## Usp28, Ubiquitin carboxyl-terminal hydrolase 28, Mus musculus

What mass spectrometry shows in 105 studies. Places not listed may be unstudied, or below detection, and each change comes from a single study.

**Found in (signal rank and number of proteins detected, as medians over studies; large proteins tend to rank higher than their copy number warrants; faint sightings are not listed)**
2-cell embryo | rank 460 of 1800 (2 studies, 390 to 530)
1-cell embryo | rank 510 of 2000 (2 studies, 480 to 550)
gastruloids | rank 860 of 5000 (1 study)
4-cell embryo | rank 670 of 2000 (3 studies, 620 to 1900)
spermatogonia | rank 1100 of 5900 (2 studies, 1000 to 1200)
late 2-cell embryo | rank 1300 of 5200 (2 studies, 900 to 1700)
cardiac outflow tract | rank 1400 of 6200 (1 study)
late 1-cell embryo | rank 1300 of 5200 (2 studies, 920 to 1700)
IMG microglial cells | rank 1700 of 8300 (1 study)
8-cell embryo | rank 860 of 1900 (4 studies, 660 to 2100)
oocytes and preimplantation embryos | rank 1000 of 2600 (1 study)
MII oocytes | rank 1400 of 5200 (3 studies, 1100 to 1600)
CGR8 cells | rank 1600 of 6000 (1 study)
metaphase II oocytes | rank 860 of 1600 (1 study)
spermatocytes | rank 1900 of 7000 (1 study)
pluripotent stem cells | rank 1900 of 7000 (1 study)
embryo | rank 1800 of 5400 (2 studies, 1200 to 2300)
retinal progenitor cells | rank 1700 of 4700 (1 study)
heart left ventricle | rank 1700 of 4600 (4 studies, 1500 to 2800)
cardiomyocytes | rank 1600 of 3900 (2 studies, 1200 to 1900)
diaphragm | rank 2000 of 6100 (1 study)
embryonic stem cells | rank 2000 of 5000 (22 studies, middle half 1400 to 2600)
ML-1 cells | rank 2400 of 7000 (1 study)
MH22a cells | rank 2300 of 6300 (1 study)
left atrium | rank 2200 of 5300 (2 studies, 2100 to 2400)
right atrium | rank 2400 of 5500 (2 studies, 2200 to 2600)
heart | rank 2300 of 4700 (14 studies, middle half 2000 to 2900)
left ventricle | rank 2400 of 4800 (3 studies, 2000 to 3300)
right ventricle | rank 2500 of 4900 (3 studies, 2000 to 3300)
morula | rank 2400 of 4300 (2 studies, 2000 to 2800)
cortical neurons | rank 3000 of 7000 (2 studies, 1300 to 4800)
embryo head | rank 3200 of 7400 (1 study)
skeletal muscle | rank 3300 of 7500 (2 studies, 3200 to 3300)
naive CD4+ T cells | rank 2600 of 4500 (1 study)
soleus muscle | rank 2700 of 4900 (2 studies)
testis | rank 3300 of 7200 (5 studies, 1500 to 4600)
head | rank 3000 of 5800 (1 study)
somites | rank 3500 of 7500 (1 study)
muscle stem cells | rank 3300 of 6900 (1 study)
embryonic fibroblasts | rank 3900 of 8400 (2 studies, 3000 to 4800)
ovary | rank 3900 of 7900 (1 study)
anterior presomitic mesoderm | rank 3800 of 7500 (1 study)
blood progenitor cells | rank 4100 of 8300 (1 study)
lung tumor | rank 3400 of 5500 (1 study)
primary myoblasts | rank 3600 of 6000 (1 study)
C2C12 cells | rank 4000 of 7200 (1 study)
posterior presomitic mesoderm | rank 4100 of 7400 (1 study)
lung adenocarcinoma cells | rank 3600 of 5500 (1 study)
kidney | rank 4300 of 6800 (1 study)
CD4+ T cells | rank 4600 of 7100 (3 studies, 4000 to 5300)
retina | rank 4800 of 7300 (1 study)
liver | rank 4900 of 7200 (1 study)
B cells | rank 5200 of 7500 (1 study)
colon | rank 5800 of 8800 (1 study)

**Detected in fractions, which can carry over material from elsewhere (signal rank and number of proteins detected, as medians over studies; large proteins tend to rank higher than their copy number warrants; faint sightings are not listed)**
early differentiated embryonic stem cells, chromatin | rank 840 of 4200 (1 study)
embryonic stem cells, chromatin | rank 820 of 3500 (3 studies, 590 to 1600)
epiblast stem cells, chromatin | rank 1000 of 4000 (1 study)
embryonic stem cells, nucleus | rank 1100 of 4200 (1 study)

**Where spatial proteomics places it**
cytoplasm (UniProt gives nucleus and nucleoplasm) | liver

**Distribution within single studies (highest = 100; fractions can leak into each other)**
MII oocytes 100, late 2-cell embryo 94, late 1-cell embryo 90, 4-cell embryo 74, down to blastocyst 26
heart 100, bone marrow 59, large intestine 33
fractions of neural stem cells: cytosol 100, whole 58, nucleus 25

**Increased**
activated vs naive — primary B cells from mouse lymph nodes — 4.3× (n=3)
LPS and IL-4 (24 h) vs naive — CD19+ B cells sorted from lymph nodes of adult C57BL/6 mice — 2.5× (n=3)
TLR9 ligand added vs none, in wild-type B cells stimulated with anti-IgM and anti-CD40 — splenic CD23+ B cells from mice, purified and stimulated in vitro — 1.7× (n=4)
TLR9 ligand added vs none, in Rock1 knockout B cells stimulated with anti-IgM and anti-CD40 — splenic CD23+ B cells from mice, purified and stimulated in vitro — 1.6× (n=4)
anti-CD40 + IL-4 (40 h) vs naive — B cells purified from lymph nodes of adult C57BL/6 mice — 2.1× (n=3)
anti-IgM + anti-CD40 + IL-4 (40 h) vs naive — B cells purified from lymph nodes of adult C57BL/6 mice — 1.7× (n=3)
anti-IgM + IL-4 (40 h) vs naive — B cells purified from lymph nodes of adult C57BL/6 mice — 1.8× (n=3)
untreated culture for 12 h vs 0 h — cultured early preimplantation embryos of mice — 2× (n=2)
24 h of epiblast-like cell induction vs untreated — mouse embryonic stem cells (E14TG2a) differentiated towards epiblast-like cells — 1.8× (n=4)
48 h of epiblast-like cell induction vs untreated — mouse embryonic stem cells (E14TG2a) differentiated towards epiblast-like cells — 1.6× (n=4)
epiblast-like stem cells (72 h) vs 2iL ground state — mouse E14Tg2a embryonic stem cells — 2.3× (n=3)
2iL to serum/LIF for 3 days vs 2iL — mouse E14Tg2a embryonic stem cells — 2.3× (n=3)
2iL to serum/LIF for 7 days vs 2iL — mouse E14Tg2a embryonic stem cells — 2.6× (n=3)
CHIR99021 only (PD0325901 withdrawn) for 1 day vs 2iL — mouse E14Tg2a embryonic stem cells — 1.7× (n=3); this study has 3 more such comparisons
XO vs XX wild type — female 1.8 XX mouse embryonic stem cells — 1.7× (n=6)
mTOR inhibitor (48 h) vs untreated — mouse E14 embryonic stem cells — 2× (n=3)
cardiac-specific Cox10 knockout vs wild type — heart of young mice — 1.6× (n=5)
Lrrc58 siRNA B vs scramble siRNA — primary hepatocytes isolated from mouse liver, cultured — 1.5× (n=5)

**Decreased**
FOXK1 overexpression vs empty vector, both activated with CD3/CD28 for 48 h — primary CD4+ T cells from mice transduced with a Foxk1 vector vs primary CD4+ T cells from mice transduced with an empty vector — 1.6× (n=4)
CD3/CD28 activation for 24 h vs non-stimulated, empty vector — primary CD4+ T cells from mice transduced with an empty vector — 1.6× (n=4)
CD3/CD28 activation for 48 h vs non-stimulated, empty vector — primary CD4+ T cells from mice transduced with an empty vector — 1.6× (n=4)
cycloheximide (12 h) vs untreated (12 h) — cultured early preimplantation embryos of mice — 2.1× (n=2)
2i + LIF medium vs serum + LIF medium — 46C mouse embryonic stem cells — 2.1× (n=2)
72 h vs 0 h — mouse embryonic stem cell-derived gastruloids — 2.4× (n=3)
96 h vs 0 h — mouse embryonic stem cell-derived gastruloids — 3.3× (n=3)
120 h vs 0 h — mouse embryonic stem cell-derived gastruloids — 3× (n=3)
heterozygous Chchd10 mutant knock-in vs wild type — heart tissue of mice — 1.4× (n=4)
450 mOsm/l medium vs 350 mOsm/l control, both at 37 °C — quiescent primary lung fibroblasts from mice, grown to confluence in culture — 1.3× (n=2)
E15.5 vs E14 — neocortex lysate of CD-1 mice — 1.6× (n=3)
heat stress vs control — mouse RAW264.7 macrophage cells — 1.6× (n=3)
LPS vs untreated, in ROSA control knockout cells — RAW264.7-Dox-Cas9 mouse macrophage cells with Cas9 induced by doxycycline — 1.7× (n=3)
early diplotene vs late pachytene spermatocytes — sorted male germ cells from mouse testis — 2.8× (n=3)

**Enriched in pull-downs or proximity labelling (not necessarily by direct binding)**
IFT140 pull-down vs GFP control pull-down, in Wdr35 knockout embryos — immunoprecipitates from E11.5 mouse embryos — 55× (n=6)

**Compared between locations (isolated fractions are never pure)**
BFP-positive vs reporter-negative cells — FACS-sorted cells from mouse embryonic stem cell-derived gastruloids — 4.7× higher (n=3)
nucleus vs whole cell input — mouse neural stem cells — 2.4× lower (n=4)
nucleus vs cytosol — mouse neural stem cells — 4.2× lower (n=4)

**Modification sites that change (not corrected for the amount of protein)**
S1027 phosphorylation (Q5I043): quizartinib (24 h) vs untreated — mouse Ba/F3 cells expressing FLT3-ITD with the insertion in the juxtamembrane domain — 1.5× higher (n=4)